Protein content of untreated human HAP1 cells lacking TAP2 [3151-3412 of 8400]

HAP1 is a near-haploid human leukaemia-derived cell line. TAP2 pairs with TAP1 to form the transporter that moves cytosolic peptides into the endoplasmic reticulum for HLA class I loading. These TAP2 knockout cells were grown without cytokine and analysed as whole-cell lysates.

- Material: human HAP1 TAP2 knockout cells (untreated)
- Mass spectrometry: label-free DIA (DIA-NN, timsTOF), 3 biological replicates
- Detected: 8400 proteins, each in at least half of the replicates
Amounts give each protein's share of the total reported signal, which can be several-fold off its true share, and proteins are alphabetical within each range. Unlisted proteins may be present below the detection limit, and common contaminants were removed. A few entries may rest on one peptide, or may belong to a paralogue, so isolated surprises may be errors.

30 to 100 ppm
- Palmitoyl-protein thioesterase ABHD10, mitochondrial (ABHD10) [Q9NUJ1]
- Actin maturation protease (ACTMAP) [Q5BKX5]
- Actin-related protein 5 (ACTR5) [Q9H9F9]
- Adipose-secreted signaling protein (ADISSP) [Q9GZN8]
- ADP-ribosylhydrolase ARH3 (ADPRS) [Q9NX46]
- 1-acyl-sn-glycerol-3-phosphate acyltransferase alpha (AGPAT1) [Q99943]
- Axin interactor, dorsalization-associated protein (AIDA) [Q96BJ3]
- Dolichyl pyrophosphate Glc1Man9GlcNAc2 alpha-1,3-glucosyltransferase (ALG8) [Q9BVK2]
- Ankyrin repeat and LEM domain-containing protein 2 (ANKLE2) [Q86XL3]
- ATPase family AAA domain-containing protein 5 (ATAD5) [Q96QE3]
- Calcium-transporting ATPase type 2C member 1 (ATP2C1) [P98194]
- Pre-mRNA-splicing factor SPF27 (BCAS2) [O75934]
- Bcl-2-like protein 13 (BCL2L13) [Q9BXK5]
- BCL-6 corepressor-like protein 1 (BCORL1) [Q5H9F3]
- Protein bicaudal D homolog 2 (BICD2) [Q8TD16]
- BCL2/adenovirus E1B 19 kDa protein-interacting protein 2 (BNIP2) [Q12982]
- Biorientation of chromosomes in cell division protein 1-like 1 (BOD1L1) [Q8NFC6]
- Golgi-resident adenosine 3',5'-bisphosphate 3'-phosphatase (BPNT2) [Q9NX62]
- Bromodomain-containing protein 7 (BRD7) [Q9NPI1]
- TATA-binding protein-associated factor 172 (BTAF1) [O14981]
- Protein Njmu-R1 (C17orf75) [Q9HAS0]
- Complement C4-A (C4A) [P0C0L4]
- UPF0488 protein C8orf33 (C8orf33) [Q9H7E9]
- Caspase activity and apoptosis inhibitor 1 (CAAP1) [Q9H8G2]
- Voltage-dependent calcium channel subunit alpha-2/delta-1 (CACNA2D1) [P54289]
- Voltage-dependent calcium channel subunit alpha-2/delta-2 (CACNA2D2) [Q9NY47]
- Calmodulin-regulated spectrin-associated protein 2 (CAMSAP2) [Q08AD1]
- Adenylyl cyclase-associated protein 2 (CAP2) [P40123]
- Coiled-coil domain-containing protein 25 (CCDC25) [Q86WR0]
- G2/mitotic-specific cyclin-B2 (CCNB2) [O95067]
- CD70 antigen (CD70) [P32970]
- Ubiquitin-conjugating enzyme E2 R1 (CDC34) [P49427]
- Serine/threonine-protein kinase MRCK beta (CDC42BPB) [Q9Y5S2]
- Cyclin-dependent kinase 6 (CDK6) [Q00534]
- Cyclin-dependent kinase 9 (CDK9) [P50750]
- CDKN2A-interacting protein (CDKN2AIP) [Q9NXV6]
- Centromere protein H (CENPH) [Q9H3R5]
- Centrosomal protein of 170 kDa (CEP170) [Q5SW79]
- Serine/threonine-protein kinase Chk1 (CHEK1) [O14757]
- Ceroid-lipofuscinosis neuronal protein 6 (CLN6) [Q9NWW5]
- COX assembly mitochondrial protein 2 homolog (CMC2) [Q9NRP2]
- Protein CMSS1 (CMSS1) [Q9BQ75]
- Cytochrome c oxidase assembly factor 4 homolog, mitochondrial (COA4) [Q9NYJ1]
- COP9 signalosome complex subunit 7a (COPS7A) [Q9UBW8]
- Copine-2 (CPNE2) [Q96FN4]
- Cartilage-associated protein (CRTAP) [O75718]
- Casein kinase I isoform delta (CSNK1D) [P48730]
- Cullin-5 (CUL5) [Q93034]
- Pre-mRNA-splicing factor CWC25 homolog (CWC25) [Q9NXE8]
- Diacylglycerol lipase-beta (DAGLB) [Q8NCG7]
- Small ribosomal subunit protein mS29 (DAP3) [P51398]
- m7GpppN-mRNA hydrolase (DCP2) [Q8IU60]
- DCN1-like protein 1 (DCUN1D1) [Q96GG9]
- Protein DDI1 homolog 2 (DDI2) [Q5TDH0]
- D-glutamate cyclase, mitochondrial (DGLUCY) [Q7Z3D6]
- ATP-dependent RNA helicase DHX33 (DHX33) [Q9H6R0]
- Putative ATP-dependent RNA helicase DHX57 (DHX57) [Q6P158]
- ATP-dependent RNA helicase DHX8 (DHX8) [Q14562]
- Diablo IAP-binding mitochondrial protein (DIABLO) [Q9NR28]
- Protein diaphanous homolog 3 (DIAPH3) [Q9NSV4]
- DIS3-like exonuclease 2 (DIS3L2) [Q8IYB7]
- DnaJ homolog subfamily C member 3 (DNAJC3) [Q13217]
- Dipeptidyl peptidase 9 (DPP9) [Q86TI2]
- Protein dpy-30 homolog (DPY30) [Q9C005]
- Dual specificity tyrosine-phosphorylation-regulated kinase 1A (DYRK1A) [Q13627]
- ER degradation-enhancing alpha-mannosidase-like protein 3 (EDEM3) [Q9BZQ6]
- Eukaryotic translation initiation factor 1 (EIF1) [P41567]
- eIF-2-alpha kinase GCN2 (EIF2AK4) [Q9P2K8]
- Eukaryotic translation initiation factor 4E type 2 (EIF4E2) [O60573]
- Mitochondrial enolase superfamily member 1 (ENOSF1) [Q7L5Y1]
- E1A-binding protein p400 (EP400) [Q96L91]
- Epidermal growth factor receptor substrate 15 (EPS15) [P42566]
- 3'-5' exoribonuclease 1 (ERI1) [Q8IV48]
- Exocyst complex component 7 (EXOC7) [Q9UPT5]
- Protein phosphatase EYA3 (EYA3) [Q99504]
- Histone-lysine N-methyltransferase EZH2 (EZH2) [Q15910]
- Oxaloacetate tautomerase FAHD1, mitochondrial (FAHD1) [Q6P587]
- Protein FAM91A1 (FAM91A1) [Q658Y4]
- Fibulin-1 (FBLN1) [P23142]
- F-box/LRR-repeat protein 18 (FBXL18) [Q96ME1]
- Four and a half LIM domains protein 2 (FHL2) [Q14192]
- Protein farnesyltransferase/geranylgeranyltransferase type-1 subunit alpha (FNTA) [P49354]
- FAD-dependent oxidoreductase domain-containing protein 1 (FOXRED1) [Q96CU9]
- Fibronectin type III and SPRY domain-containing protein 1 (FSD1) [Q9BTV5]
- Glutamyl-tRNA(Gln) amidotransferase subunit C, mitochondrial (GATC) [O43716]
- ADP-ribosylation factor-binding protein GGA2 (GGA2) [Q9UJY4]
- mRNA export factor GLE1 (GLE1) [Q53GS7]
- Glomulin (GLMN) [Q92990]
- Glucosamine 6-phosphate N-acetyltransferase (GNPNAT1) [Q96EK6]
- Golgin subfamily A member 2 (GOLGA2) [Q08379]
- Glutathione peroxidase 7 (GPX7) [Q96SL4]
- G protein-coupled receptor kinase 6 (GRK6) [P43250]
- Glycogen synthase kinase-3 alpha (GSK3A) [P49840]
- General transcription factor IIE subunit 1 (GTF2E1) [P29083]
- General transcription factor II-I repeat domain-containing protein 2A (GTF2IRD2) [Q86UP8]
- Beta-glucuronidase (GUSB) [P08236]
- HIRA-interacting protein 3 (HIRIP3) [Q9BW71]
- Abasic site processing protein HMCES (HMCES) [Q96FZ2]
- High mobility group protein 20A (HMG20A) [Q9NP66]
- Interferon-induced protein with tetratricopeptide repeats 5 (IFIT5) [Q13325]
- Integrator complex subunit 14 (INTS14) [Q96SY0]
- Integrator complex subunit 4 (INTS4) [Q96HW7]
- Intersectin-2 (ITSN2) [Q9NZM3]
- Isovaleryl-CoA dehydrogenase, mitochondrial (IVD) [P26440]
- Kinesin-like protein KIF13B (KIF13B) [Q9NQT8]
- Kinesin-like protein KIF15 (KIF15) [Q9NS87]
- Kelch domain-containing protein 4 (KLHDC4) [Q8TBB5]
- Histone-lysine N-methyltransferase 2D (KMT2D) [O14686]
- L-2-hydroxyglutarate dehydrogenase, mitochondrial (L2HGDH) [Q9H9P8]
- Ragulator complex protein LAMTOR4 (LAMTOR4) [Q0VGL1]
- Leucine-rich repeat-containing G-protein coupled receptor 4 (LGR4) [Q9BXB1]
- Protein lin-7 homolog A (LIN7A) [O14910]
- Protein lin-7 homolog C (LIN7C) [Q9NUP9]
- LIM domain only protein 7 (LMO7) [Q8WWI1]
- Leucine-rich repeat-containing protein 57 (LRRC57) [Q8N9N7]
- E3 ubiquitin-protein ligase listerin (LTN1) [O94822]
- Melanoma-associated antigen D1 (MAGED1) [Q9Y5V3]
- Mitogen-activated protein kinase kinase kinase 15 (MAP3K15) [Q6ZN16]
- MAP/microtubule affinity-regulating kinase 3 (MARK3) [P27448]
- Protein max (MAX) [P61244]
- Membrane-bound acylglycerophosphatidylinositol O-acyltransferase MBOAT7 (MBOAT7) [Q96N66]
- Induced myeloid leukemia cell differentiation protein Mcl-1 (MCL1) [Q07820]
- Calcium uniporter protein, mitochondrial (MCU) [Q8NE86]
- N(6)-adenosine-methyltransferase catalytic subunit METTL3 (METTL3) [Q86U44]
- Multiple myeloma tumor-associated protein 2 (MMTAG2) [Q9BU76]
- CDK-activating kinase assembly factor MAT1 (MNAT1) [P51948]
- Mitochondrial pyruvate carrier 2 (MPC2) [O95563]
- rRNA methyltransferase 3, mitochondrial (MRM3) [Q9HC36]
- Large ribosomal subunit protein uL16m (MRPL16) [Q9NX20]
- Large ribosomal subunit protein uL2m (MRPL2) [Q5T653]
- Large ribosomal subunit protein uL23m (MRPL23) [Q16540]
- Large ribosomal subunit protein uL3m (MRPL3) [P09001]
- Large ribosomal subunit protein mL38 (MRPL38) [Q96DV4]
- Large ribosomal subunit protein mL50 (MRPL50) [Q8N5N7]
- Small ribosomal subunit protein uS10m (MRPS10) [P82664]
- Small ribosomal subunit protein uS17m (MRPS17) [Q9Y2R5]
- Serine/threonine-protein kinase mTOR (MTOR) [P42345]
- Poly(A) RNA polymerase, mitochondrial (MTPAP) [Q9NVV4]
- E3 ubiquitin-protein ligase MYCBP2 (MYCBP2) [O75592]
- N-alpha-acetyltransferase 20 (NAA20) [P61599]
- Nucleoporin NDC1 (NDC1) [Q9BTX1]
- Nectin-2 (NECTIN2) [Q92692]
- E3 ubiquitin-protein ligase NEDD4-like (NEDD4L) [Q96PU5]
- Ribosome quality control complex subunit NEMF (NEMF) [O60524]
- Nipped-B-like protein (NIPBL) [Q6KC79]
- Nucleoside diphosphate kinase, mitochondrial (NME4) [O00746]
- Nucleolar MIF4G domain-containing protein 1 (NOM1) [Q5C9Z4]
- Ribosyldihydronicotinamide dehydrogenase [quinone] (NQO2) [P16083]
- Histone-lysine N-methyltransferase, H3 lysine-36 specific (NSD1) [Q96L73]
- Nucleobindin-1 (NUCB1) [Q02818]
- Nucleobindin-2 (NUCB2) [P80303]
- U8 snoRNA-decapping enzyme (NUDT16) [Q96DE0]
- Origin recognition complex subunit 2 (ORC2) [Q13416]
- Homeobox protein OTX2 (OTX2) [P32243]
- Palladin (PALLD) [Q8WX93]
- Poly(A) polymerase gamma (PAPOLG) [Q9BWT3]
- Protein PAXX (PAXX) [Q9BUH6]
- Pyruvate carboxylase, mitochondrial (PC) [P11498]
- Pre-mRNA cleavage complex 2 protein Pcf11 (PCF11) [O94913]
- Ethanolamine-phosphate cytidylyltransferase (PCYT2) [Q99447]
- Peptide deformylase, mitochondrial (PDF) [Q9HBH1]
- PDZ domain-containing protein 11 (PDZD11) [Q5EBL8]
- Phosphatidylinositol 3-kinase catalytic subunit type 3 (PIK3C3) [Q8NEB9]
- Phosphatidylinositol 5-phosphate 4-kinase type-2 gamma (PIP4K2C) [Q8TBX8]
- Phosphatidylserine decarboxylase proenzyme, mitochondrial (PISD) [Q9UG56]
- Plexin-B2 (PLXNB2) [O15031]
- Polyamine-modulated factor 1 (PMF1) [Q6P1K2]
- DNA polymerase beta (POLB) [P06746]
- Nuclear envelope pore membrane protein POM 121 (POM121) [Q96HA1]
- Ribonuclease P protein subunit p20 (POP7) [O75817]
- Peptidyl-prolyl cis-trans isomerase C (PPIC) [P45877]
- Inositol hexakisphosphate and diphosphoinositol-pentakisphosphate kinase 2 (PPIP5K2) [O43314]
- Protoporphyrinogen oxidase (PPOX) [P50336]
- Serine/threonine-protein phosphatase 2A 56 kDa regulatory subunit gamma isoform (PPP2R5C) [Q13362]
- Serine/threonine-protein phosphatase 4 regulatory subunit 2 (PPP4R2) [Q9NY27]
- Peptidylprolyl isomerase domain and WD repeat-containing protein 1 (PPWD1) [Q96BP3]
- Pre-mRNA-processing factor 39 (PRPF39) [Q86UA1]
- Protein PRRC2B (PRRC2B) [Q5JSZ5]
- 26S proteasome non-ATPase regulatory subunit 10 (PSMD10) [O75832]
- PSME3-interacting protein (PSME3IP1) [Q9GZU8]
- Tyrosine-protein phosphatase non-receptor type 12 (PTPN12) [Q05209]
- Tyrosine-protein phosphatase non-receptor type 23 (PTPN23) [Q9H3S7]
- Putative peptidyl-tRNA hydrolase PTRHD1 (PTRHD1) [Q6GMV3]
- Ras-related protein Rab-27A (RAB27A) [P51159]
- Geranylgeranyl transferase type-2 subunit alpha (RABGGTA) [Q92696]
- RNA-binding protein 42 (RBM42) [Q9BTD8]
- Ribosomal oxygenase 1 (RIOX1) [Q9H6W3]
- E3 ubiquitin-protein ligase RNF113A (RNF113A) [O15541]
- E3 ubiquitin-protein ligase RNF138 (RNF138) [Q8WVD3]
- Tyrosine-protein kinase transmembrane receptor ROR2 (ROR2) [Q01974]
- Ribosome production factor 1 (RPF1) [Q9H9Y2]
- Ribonuclease P protein subunit p38 (RPP38) [P78345]
- Regulation of nuclear pre-mRNA domain-containing protein 1A (RPRD1A) [Q96P16]
- Regulation of nuclear pre-mRNA domain-containing protein 1B (RPRD1B) [Q9NQG5]
- RWD domain-containing protein 4 (RWDD4) [Q6NW29]
- Sacsin (SACS) [Q9NZJ4]
- Septin-10 (SEPTIN10) [Q9P0V9]
- Histone-lysine N-methyltransferase SETD7 (SETD7) [Q8WTS6]
- Histone-lysine N-methyltransferase SETDB1 (SETDB1) [Q15047]
- Sphingosine-1-phosphate lyase 1 (SGPL1) [O95470]
- Shootin-1 (SHTN1) [A0MZ66]
- Sigma non-opioid intracellular receptor 1 (SIGMAR1) [Q99720]
- Spindle and kinetochore-associated protein 3 (SKA3) [Q8IX90]
- S-phase kinase-associated protein 2 (SKP2) [Q13309]
- Histone RNA hairpin-binding protein (SLBP) [Q14493]
- Monocarboxylate transporter 10 (SLC16A10) [Q8TF71]
- Mitochondrial ornithine transporter 1 (SLC25A15) [Q9Y619]
- Mitochondrial thiamine pyrophosphate carrier (SLC25A19) [Q9HC21]
- Cationic amino acid transporter 3 (SLC7A3) [Q8WY07]
- Mothers against decapentaplegic homolog 4 (SMAD4) [Q13485]
- Stromal membrane-associated protein 1 (SMAP1) [Q8IYB5]
- SLIT-ROBO Rho GTPase-activating protein 2 (SRGAP2) [O75044]
- RNA polymerase II subunit A C-terminal domain phosphatase SSU72 (SSU72) [Q9NP77]
- Signal transducer and activator of transcription 5B (STAT5B) [P51692]
- Double-stranded RNA-binding protein Staufen homolog 2 (STAU2) [Q9NUL3]
- Suppressor of fused homolog (SUFU) [Q9UMX1]
- SURP and G-patch domain-containing protein 1 (SUGP1) [Q8IWZ8]
- Histone-lysine N-methyltransferase SUV39H1 (SUV39H1) [O43463]
- Protein TASOR 2 (TASOR2) [Q5VWN6]
- Deoxyribonuclease TATDN1 (TATDN1) [Q6P1N9]
- TBC1 domain family member 4 (TBC1D4) [O60343]
- Tudor domain-containing protein 3 (TDRD3) [Q9H7E2]
- Trimethylguanosine synthase (TGS1) [Q96RS0]
- Fructose-2,6-bisphosphatase TIGAR (TIGAR) [Q9NQ88]
- Putative divalent cation/proton antiporter TMEM165 (TMEM165) [Q9HC07]
- Transmembrane protein 214 (TMEM214) [Q6NUQ4]
- Thiol S-methyltransferase TMT1A (TMT1A) [Q9H8H3]
- Mitochondrial import receptor subunit TOM20 homolog (TOMM20) [Q15388]
- Quinone oxidoreductase PIG3 (TP53I3) [Q53FA7]
- Trafficking protein particle complex subunit 1 (TRAPPC1) [Q9Y5R8]
- E3 ubiquitin-protein ligase TRIM33 (TRIM33) [Q9UPN9]
- Testis-specific Y-encoded-like protein 1 (TSPYL1) [Q9H0U9]
- Pre-rRNA-processing protein TSR2 homolog (TSR2) [Q969E8]
- Thiosulfate sulfurtransferase (TST) [Q16762]
- Dual specificity protein kinase TTK (TTK) [P33981]
- Tubulin beta-1 chain (TUBB1) [Q9H4B7]
- Gamma-tubulin complex component 2 (TUBGCP2) [Q9BSJ2]
- Gamma-tubulin complex component 3 (TUBGCP3) [Q96CW5]
- Thioredoxin, mitochondrial (TXN2) [Q99757]
- Ubiquitin-conjugating enzyme E2 E1 (UBE2E1) [P51965]
- Ubiquitin conjugation factor E4 A (UBE4A) [Q14139]
- Regulator of nonsense transcripts 2 (UPF2) [Q9HAU5]
- Ubiquitin carboxyl-terminal hydrolase 13 (USP13) [Q92995]
- Ubiquitin carboxyl-terminal hydrolase 28 (USP28) [Q96RU2]
- U3 small nucleolar RNA-associated protein 25 homolog (UTP25) [Q68CQ4]
- Utrophin (UTRN) [P46939]
- Vesicle-associated membrane protein 3 (VAMP3) [Q15836]
- Vesicle-associated membrane protein 7 (VAMP7) [P51809]
- Vascular cell adhesion protein 1 (VCAM1) [P19320]
- Vacuolar protein sorting-associated protein 45 (VPS45) [Q9NRW7]
- WASH complex subunit 4 (WASHC4) [Q2M389]
- WD repeat-containing protein 11 (WDR11) [Q9BZH6]
- WD repeat-containing protein 37 (WDR37) [Q9Y2I8]
- Protein wntless homolog (WLS) [Q5T9L3]
- Exportin-6 (XPO6) [Q96QU8]
- YEATS domain-containing protein 4 (YEATS4) [O95619]
- Protein YIPF3 (YIPF3) [Q9GZM5]
- Protein YIPF4 (YIPF4) [Q9BSR8]
- Zinc finger C3H1 domain-containing protein (ZFC3H1) [O60293]
- Zinc finger protein 318 (ZNF318) [Q5VUA4]
- Zinc finger protein 579 (ZNF579) [Q8NAF0]
- Zinc finger protein 687 (ZNF687) [Q8N1G0]